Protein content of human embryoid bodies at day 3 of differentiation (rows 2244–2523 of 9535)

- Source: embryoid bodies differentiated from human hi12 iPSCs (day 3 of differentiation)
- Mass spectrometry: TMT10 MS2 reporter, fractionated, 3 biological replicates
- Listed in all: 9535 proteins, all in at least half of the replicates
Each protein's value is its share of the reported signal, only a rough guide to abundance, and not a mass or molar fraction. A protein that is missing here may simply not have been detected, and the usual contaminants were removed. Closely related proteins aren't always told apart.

| gene | protein | abundance (%) |
| --- | --- | --- |
| NCOA5 | Nuclear receptor coactivator 5 | 0.013 |
| CPVL | Probable serine carboxypeptidase CPVL | 0.013 |
| NIT2 | Omega-amidase NIT2 | 0.013 |
| SPAST | Spastin | 0.013 |
| OPLAH | 5-oxoprolinase | 0.013 |
| RRP8 | Ribosomal RNA-processing protein 8 | 0.013 |
| COG7 | Conserved oligomeric Golgi complex subunit 7 | 0.013 |
| METTL16 | RNA N(6)-adenosine-methyltransferase METTL16 | 0.013 |
| CUL5 | Cullin-5 | 0.013 |
| DHTKD1 | 2-oxoadipate dehydrogenase complex component E1 | 0.013 |
| OS9 | Protein OS-9 | 0.013 |
| MTHFD2 | Bifunctional methylenetetrahydrofolate dehydrogenase/cyclohydrolase, mitochondrial | 0.013 |
| CCDC86 | Coiled-coil domain-containing protein 86 | 0.013 |
| FAF1 | FAS-associated factor 1 | 0.013 |
| GTF2E2 | Transcription initiation factor IIE subunit beta | 0.013 |
| TM9SF4 | Transmembrane 9 superfamily member 4 | 0.013 |
| PIBF1 | Progesterone-induced-blocking factor 1 | 0.013 |
| ADAM17 | Disintegrin and metalloproteinase domain-containing protein 17 | 0.013 |
| ARHGEF40 | Rho guanine nucleotide exchange factor 40 | 0.013 |
| PDCD10 | Programmed cell death protein 10 | 0.013 |
| TOPBP1 | DNA topoisomerase 2-binding protein 1 | 0.013 |
| STRIP1 | Striatin-interacting protein 1 | 0.013 |
| PLBD2 | Putative phospholipase B-like 2 | 0.013 |
| SEL1L | Protein sel-1 homolog 1 | 0.013 |
| MCM3AP | Germinal-center associated nuclear protein | 0.013 |
| EIF2AK2 | Interferon-induced, double-stranded RNA-activated protein kinase | 0.013 |
| EMC8 | ER membrane protein complex subunit 8 | 0.013 |
| PDAP1 | 28 kDa heat- and acid-stable phosphoprotein | 0.013 |
| PLOD3 | Multifunctional procollagen lysine hydroxylase and glycosyltransferase LH3 | 0.013 |
| KLC2 | Kinesin light chain 2 | 0.013 |
| KIAA1671 | Uncharacterized protein KIAA1671 | 0.013 |
| EIF2D | Eukaryotic translation initiation factor 2D | 0.013 |
| NAPG | Gamma-soluble NSF attachment protein | 0.013 |
| FAF2 | FAS-associated factor 2 | 0.013 |
| UBR7 | Putative E3 ubiquitin-protein ligase UBR7 | 0.013 |
| BCKDHB | 2-oxoisovalerate dehydrogenase subunit beta, mitochondrial | 0.013 |
| RASA1 | Ras GTPase-activating protein 1 | 0.013 |
| PPIH | Peptidyl-prolyl cis-trans isomerase H | 0.013 |
| ZC3H4 | Zinc finger CCCH domain-containing protein 4 | 0.013 |
| CLPTM1 | Putative lipid scramblase CLPTM1 | 0.013 |
| OSGEP | tRNA N6-adenosine threonylcarbamoyltransferase | 0.013 |
| RPS28 | Small ribosomal subunit protein eS28 | 0.013 |
| PSME3IP1 | PSME3-interacting protein | 0.013 |
| FARP1 | FERM, ARHGEF and pleckstrin domain-containing protein 1 | 0.013 |
| INPP4A | Inositol polyphosphate-4-phosphatase type I A | 0.013 |
| CLPB | Mitochondrial disaggregase | 0.013 |
| MFN2 | Mitofusin-2 | 0.013 |
| CAST | Calpastatin | 0.013 |
| AARS2 | Alanine--tRNA ligase, mitochondrial | 0.013 |
| ECD | Protein ecdysoneless homolog | 0.013 |
| ORC4 | Origin recognition complex subunit 4 | 0.013 |
| CTTNBP2NL | CTTNBP2 N-terminal-like protein | 0.013 |
| IPO11 | Importin-11 | 0.013 |
| TAF1/TAF1L | Transcription initiation factor TFIID subunit 1 | 0.013 |
| MIS18A | Protein Mis18-alpha | 0.013 |
| GATD3 | Glutamine amidotransferase-like class 1 domain-containing protein 3, mitochondrial | 0.013 |
| HDHD5 | Haloacid dehalogenase-like hydrolase domain-containing 5 | 0.013 |
| TMEM87A | Transmembrane protein 87A | 0.013 |
| TRMT6 | tRNA (adenine(58)-N(1))-methyltransferase non-catalytic subunit TRM6 | 0.012 |
| SKA3 | Spindle and kinetochore-associated protein 3 | 0.012 |
| CUX1 | Homeobox protein cut-like 1 | 0.012 |
| PRDX4 | Peroxiredoxin-4 | 0.012 |
| RRP36 | Ribosomal RNA processing protein 36 homolog | 0.012 |
| ARFGAP1 | ADP-ribosylation factor GTPase-activating protein 1 | 0.012 |
| TBC1D13 | TBC1 domain family member 13 | 0.012 |
| ZC3HC1 | Zinc finger C3HC-type protein 1 | 0.012 |
| SPART | Spartin | 0.012 |
| CCDC91 | Coiled-coil domain-containing protein 91 | 0.012 |
| SCAF11 | Protein SCAF11 | 0.012 |
| UBE2G1 | Ubiquitin-conjugating enzyme E2 G1 | 0.012 |
| TMEM43 | Transmembrane protein 43 | 0.012 |
| KDM4A | Lysine-specific demethylase 4A | 0.012 |
| PIK3R4 | Phosphoinositide 3-kinase regulatory subunit 4 | 0.012 |
| ATP11C | Phospholipid-transporting ATPase IG | 0.012 |
| AP1M1 | AP-1 complex subunit mu-1 | 0.012 |
| SCAF4 | SR-related and CTD-associated factor 4 | 0.012 |
| UCK2 | Uridine-cytidine kinase 2 | 0.012 |
| HEATR3 | HEAT repeat-containing protein 3 | 0.012 |
| ARHGEF10 | Rho guanine nucleotide exchange factor 10 | 0.012 |
| ERMP1 | Endoplasmic reticulum metallopeptidase 1 | 0.012 |
| SIPA1L1 | Signal-induced proliferation-associated 1-like protein 1 | 0.012 |
| DIS3L2 | DIS3-like exonuclease 2 | 0.012 |
| GFUS | GDP-L-fucose synthase | 0.012 |
| TWF2 | Twinfilin-2 | 0.012 |
| SYAP1 | Synapse-associated protein 1 | 0.012 |
| PSME2 | Proteasome activator complex subunit 2 | 0.012 |
| THOC3 | THO complex subunit 3 | 0.012 |
| UBE2M | NEDD8-conjugating enzyme Ubc12 | 0.012 |
| ARMCX2 | Armadillo repeat-containing X-linked protein 2 | 0.012 |
| FOCAD | Focadhesin | 0.012 |
| PPP1R21 | Protein phosphatase 1 regulatory subunit 21 | 0.012 |
| RHPN2 | Rhophilin-2 | 0.012 |
| LLGL2 | LLGL scribble cell polarity complex component 2 | 0.012 |
| AKAP17A | A-kinase anchor protein 17A | 0.012 |
| VAC14 | Protein VAC14 homolog | 0.012 |
| HSDL2 | Hydroxysteroid dehydrogenase-like protein 2 | 0.012 |
| RAB34 | Ras-related protein Rab-34 | 0.012 |
| KDM5C | Lysine-specific demethylase 5C | 0.012 |
| MAP3K7 | Mitogen-activated protein kinase kinase kinase 7 | 0.012 |
| RCN1 | Reticulocalbin-1 | 0.012 |
| ARFGEF2 | Brefeldin A-inhibited guanine nucleotide-exchange protein 2 | 0.012 |
| H3-3A/H3-5 | Histone H3.3 | 0.012 |
| RIOK1 | Serine/threonine-protein kinase RIO1 | 0.012 |
| PIGS | GPI-anchor transamidase component PIGS | 0.012 |
| DCLK1 | Serine/threonine-protein kinase DCLK1 | 0.012 |
| ASS1 | Argininosuccinate synthase | 0.012 |
| IRF2BPL | Probable E3 ubiquitin-protein ligase IRF2BPL | 0.012 |
| WIZ | Protein Wiz | 0.012 |
| LRRN1 | Leucine-rich repeat neuronal protein 1 | 0.012 |
| EIF2B2 | Translation initiation factor eIF2B subunit beta | 0.012 |
| GNG12 | Guanine nucleotide-binding protein G(I)/G(S)/G(O) subunit gamma-12 | 0.012 |
| LMO7 | LIM domain only protein 7 | 0.012 |
| TBCA | Tubulin-specific chaperone A | 0.012 |
| PPHLN1 | Periphilin-1 | 0.012 |
| SGTA | Small glutamine-rich tetratricopeptide repeat-containing protein alpha | 0.012 |
| ADD1 | Alpha-adducin | 0.012 |
| RIOK2 | Serine/threonine-protein kinase RIO2 | 0.012 |
| CDK5RAP3 | CDK5 regulatory subunit-associated protein 3 | 0.012 |
| DNAJC19 | Mitochondrial import inner membrane translocase subunit TIM14 | 0.012 |
| GNA13 | Guanine nucleotide-binding protein subunit alpha-13 | 0.012 |
| RAB5A | Ras-related protein Rab-5A | 0.012 |
| VPS18 | Vacuolar protein sorting-associated protein 18 homolog | 0.012 |
| TIPRL | TIP41-like protein | 0.012 |
| DUS2 | tRNA-dihydrouridine(20) synthase [NAD(P)+]-like | 0.012 |
| TMX1 | Thioredoxin-related transmembrane protein 1 | 0.012 |
| CDKN2AIP | CDKN2A-interacting protein | 0.012 |
| TRMT1 | tRNA (guanine(26)-N(2))-dimethyltransferase | 0.012 |
| SOD1 | Superoxide dismutase [Cu-Zn] | 0.012 |
| H0YC42 | Tumor protein D52 | 0.012 |
| GNAQ | Guanine nucleotide-binding protein G(q) subunit alpha | 0.012 |
| MRPL58 | Large ribosomal subunit protein mL62 | 0.012 |
| INTS4 | Integrator complex subunit 4 | 0.012 |
| NUP37 | Nucleoporin Nup37 | 0.012 |
| PEPD | Xaa-Pro dipeptidase | 0.012 |
| TCF3 | Transcription factor E2-alpha | 0.012 |
| LPP | Lipoma-preferred partner | 0.012 |
| TIMM50 | Mitochondrial import inner membrane translocase subunit TIM50 | 0.012 |
| TMED7 | Transmembrane emp24 domain-containing protein 7 | 0.012 |
| ESYT2 | Extended synaptotagmin-2 | 0.012 |
| FNDC3A | Fibronectin type-III domain-containing protein 3A | 0.012 |
| DLG1 | Disks large homolog 1 | 0.012 |
| IBTK | Inhibitor of Bruton tyrosine kinase | 0.012 |
| ABCD3 | ATP-binding cassette sub-family D member 3 | 0.012 |
| DNAJC21 | DnaJ homolog subfamily C member 21 | 0.012 |
| MRPS2 | Small ribosomal subunit protein uS2m | 0.012 |
| CDH3 | Cadherin-3 | 0.012 |
| VIL1 | Villin-1 | 0.012 |
| TWF1 | Twinfilin-1 | 0.012 |
| AKAP8L | A-kinase anchor protein 8-like | 0.012 |
| GULP1 | PTB domain-containing engulfment adapter protein 1 | 0.012 |
| PDLIM7 | PDZ and LIM domain protein 7 | 0.012 |
| SP1 | Transcription factor Sp1 | 0.012 |
| MAIP1 | m-AAA protease-interacting protein 1, mitochondrial | 0.012 |
| BRD2 | Bromodomain-containing protein 2 | 0.012 |
| ERCC2 | General transcription and DNA repair factor IIH helicase subunit XPD | 0.012 |
| RAP1B/RAP1BL | Ras-related protein Rap-1b | 0.012 |
| RHEB | GTP-binding protein Rheb | 0.012 |
| NOB1 | RNA-binding protein NOB1 | 0.012 |
| MON2 | Protein MON2 homolog | 0.012 |
| MRPS15 | Small ribosomal subunit protein uS15m | 0.012 |
| NDUFAF4 | NADH dehydrogenase [ubiquinone] 1 alpha subcomplex assembly factor 4 | 0.012 |
| GRHPR | Glyoxylate reductase/hydroxypyruvate reductase | 0.012 |
| TAX1BP1 | Tax1-binding protein 1 | 0.012 |
| MAP2K2 | Dual specificity mitogen-activated protein kinase kinase 2 | 0.012 |
| VARS2 | Valine--tRNA ligase, mitochondrial | 0.012 |
| DNAJB12 | DnaJ homolog subfamily B member 12 | 0.012 |
| TENT4B | Terminal nucleotidyltransferase 4B | 0.012 |
| A0A1W2PRB8 | Cofactor required for Sp1 transcriptional activation subunit 6 | 0.012 |
| BCAT1 | Branched-chain-amino-acid aminotransferase, cytosolic | 0.012 |
| ZNF318 | Zinc finger protein 318 | 0.012 |
| LMCD1 | LIM and cysteine-rich domains protein 1 | 0.012 |
| CDK5RAP2 | CDK5 regulatory subunit-associated protein 2 | 0.012 |
| RARS2 | Probable arginine--tRNA ligase, mitochondrial | 0.012 |
| MORC3 | MORC family CW-type zinc finger protein 3 | 0.012 |
| CDC37L1 | Hsp90 co-chaperone Cdc37-like 1 | 0.012 |
| PDE5A | cGMP-specific 3',5'-cyclic phosphodiesterase | 0.012 |
| RPL27A | Large ribosomal subunit protein uL15 | 0.012 |
| UTP11 | Probable U3 small nucleolar RNA-associated protein 11 | 0.012 |
| RAPGEF6 | Rap guanine nucleotide exchange factor 6 | 0.012 |
| BPNT1 | 3'(2'),5'-bisphosphate nucleotidase 1 | 0.012 |
| NUCB1 | Nucleobindin-1 | 0.012 |
| GOPC | Golgi-associated PDZ and coiled-coil motif-containing protein | 0.012 |
| AGO1 | Protein argonaute-1 | 0.012 |
| EXTL3 | Exostosin-like 3 | 0.012 |
| RABGAP1L | Rab GTPase-activating protein 1-like, isoform 10 | 0.012 |
| UBR1 | E3 ubiquitin-protein ligase UBR1 | 0.012 |
| BIN1 | Myc box-dependent-interacting protein 1 | 0.012 |
| MIB1 | E3 ubiquitin-protein ligase MIB1 | 0.012 |
| PGRMC2 | Membrane-associated progesterone receptor component 2 | 0.012 |
| GRB2 | Growth factor receptor-bound protein 2 | 0.012 |
| HTATIP2 | Protein HTATIP2 | 0.012 |
| MAT2B | Methionine adenosyltransferase 2 subunit beta | 0.012 |
| DNAAF10 | Dynein axonemal assembly factor 10 | 0.012 |
| SFSWAP | Splicing factor, suppressor of white-apricot homolog | 0.012 |
| RCC1L | RCC1-like G exchanging factor-like protein | 0.012 |
| PATL1 | Protein PAT1 homolog 1 | 0.012 |
| FBXO30 | F-box only protein 30 | 0.012 |
| ABHD10 | Palmitoyl-protein thioesterase ABHD10, mitochondrial | 0.012 |
| RBM5 | RNA-binding protein 5 | 0.012 |
| WNK2 | Serine/threonine-protein kinase WNK2 | 0.012 |
| SURF6 | Surfeit locus protein 6 | 0.012 |
| RNF114 | E3 ubiquitin-protein ligase RNF114 | 0.012 |
| GDI1 | Rab GDP dissociation inhibitor alpha | 0.012 |
| CWF19L1 | CWF19-like protein 1 | 0.012 |
| JADE1 | Protein Jade-1 | 0.012 |
| INF2 | Inverted formin-2 | 0.012 |
| MED16 | Mediator of RNA polymerase II transcription subunit 16 | 0.012 |
| COIL | Coilin | 0.012 |
| EEF2K | Eukaryotic elongation factor 2 kinase | 0.012 |
| ANKZF1 | tRNA endonuclease ANKZF1 | 0.012 |
| GTF2B | Transcription initiation factor IIB | 0.012 |
| MAPKAPK2 | MAP kinase-activated protein kinase 2 | 0.012 |
| ATP6V0A1 | V-type proton ATPase 116 kDa subunit a 1 | 0.012 |
| MYO1D | Unconventional myosin-Id | 0.012 |
| PLXNA1 | Plexin-A1 | 0.012 |
| OSBPL1A | Oxysterol-binding protein-related protein 1 | 0.012 |
| TRIP6 | Thyroid receptor-interacting protein 6 | 0.012 |
| RBM8A | RNA-binding protein 8A | 0.012 |
| HSDL1 | Inactive hydroxysteroid dehydrogenase-like protein 1 | 0.012 |
| SRPK1 | SRSF protein kinase 1 | 0.012 |
| XRN1 | 5'-3' exoribonuclease 1 | 0.012 |
| PPME1 | Protein phosphatase methylesterase 1 | 0.012 |
| TUT7 | Terminal uridylyltransferase 7 | 0.012 |
| HMGCR | 3-hydroxy-3-methylglutaryl-coenzyme A reductase | 0.012 |
| PAXBP1 | PAX3- and PAX7-binding protein 1 | 0.012 |
| SEMA4C | Semaphorin-4C | 0.011 |
| RAD21 | Double-strand-break repair protein rad21 homolog | 0.011 |
| ARMCX3 | Armadillo repeat-containing X-linked protein 3 | 0.011 |
| STK24 | non-specific serine/threonine protein kinase | 0.011 |
| USP34 | Ubiquitin carboxyl-terminal hydrolase 34 | 0.011 |
| EXOSC7 | Exosome complex component RRP42 | 0.011 |
| NCOR1 | Nuclear receptor corepressor 1 | 0.011 |
| SLC16A1 | Monocarboxylate transporter 1 | 0.011 |
| AKT2 | RAC-beta serine/threonine-protein kinase | 0.011 |
| RASAL2 | Ras GTPase-activating protein nGAP | 0.011 |
| EXOC3 | Exocyst complex component 3 | 0.011 |
| CDC20 | Cell division cycle protein 20 homolog | 0.011 |
| FRG1 | Protein FRG1 | 0.011 |
| ANO10 | Anoctamin-10 | 0.011 |
| CSNK1E | Casein kinase I isoform epsilon | 0.011 |
| PBXIP1 | Pre-B-cell leukemia transcription factor-interacting protein 1 | 0.011 |
| PUS1 | tRNA pseudouridine synthase | 0.011 |
| MANBA | Beta-mannosidase | 0.011 |
| PPIL4 | Peptidyl-prolyl cis-trans isomerase-like 4 | 0.011 |
| CYCS | Cytochrome c | 0.011 |
| PUM2 | Pumilio homolog 2 | 0.011 |
| PFN2 | Profilin | 0.011 |
| NELFB | Negative elongation factor B | 0.011 |
| RAVER1 | Ribonucleoprotein PTB-binding 1 | 0.011 |
| RPS14 | Small ribosomal subunit protein uS11 | 0.011 |
| NOVA2 | RNA-binding protein Nova-2 | 0.011 |
| RMDN3 | Regulator of microtubule dynamics protein 3 | 0.011 |
| CAMKV | CaM kinase-like vesicle-associated protein | 0.011 |
| BDH2 | Dehydrogenase/reductase SDR family member 6 | 0.011 |
| PHYH | Phytanoyl-CoA dioxygenase, peroxisomal | 0.011 |
| ANXA11 | Annexin A11 | 0.011 |
| TBK1 | Serine/threonine-protein kinase TBK1 | 0.011 |
| VPS26A | Vacuolar protein sorting-associated protein 26A | 0.011 |
| ACY1 | Aminoacylase-1 | 0.011 |
| RPL38 | Large ribosomal subunit protein eL38 | 0.011 |
| PANK4 | 4'-phosphopantetheine phosphatase | 0.011 |
| NFX1 | Transcriptional repressor NF-X1 | 0.011 |
| CAPG | Macrophage-capping protein | 0.011 |
| CAPNS1 | Calpain small subunit 1 | 0.011 |
| EMG1 | Ribosomal RNA small subunit methyltransferase NEP1 | 0.011 |
| FBLN1 | Fibulin-1 | 0.011 |
| PLS1 | Plastin-1 | 0.011 |
| ARMC8 | Armadillo repeat-containing protein 8 | 0.011 |
| MRPS26 | Small ribosomal subunit protein mS26 | 0.011 |
| ZNF609 | Zinc finger protein 609 | 0.011 |
| OTUB1 | Ubiquitin thioesterase OTUB1 | 0.011 |
| ENOPH1 | Enolase-phosphatase E1 | 0.011 |
| GTPBP10 | GTP-binding protein 10 | 0.011 |
| CAPZA2 | F-actin-capping protein subunit alpha-2 | 0.011 |
| ZPR1 | Zinc finger protein ZPR1 | 0.011 |
| FSTL1 | Follistatin-related protein 1 | 0.011 |
| PML | Protein PML | 0.011 |
| ADK | Adenosine kinase | 0.011 |
| NUCKS1 | Nuclear ubiquitous casein and cyclin-dependent kinase substrate 1 | 0.011 |
| GLE1 | mRNA export factor GLE1 | 0.011 |